## NSF, N-ethylmaleimide sensitive factor, vesicle fusing ATPase(predicted) in Macaca fascicularis [A0A2K5V7I5]

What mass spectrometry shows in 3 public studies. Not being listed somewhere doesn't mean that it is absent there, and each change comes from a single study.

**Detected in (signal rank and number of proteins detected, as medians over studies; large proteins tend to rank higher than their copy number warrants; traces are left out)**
* sperm | #470 of 1500 (1 study)
* liver | #2100 of 4300 (1 study)

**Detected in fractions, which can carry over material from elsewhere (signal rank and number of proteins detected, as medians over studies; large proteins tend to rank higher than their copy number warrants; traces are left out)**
* cerebral cortex, synaptosomes | #84 of 7900 (1 study)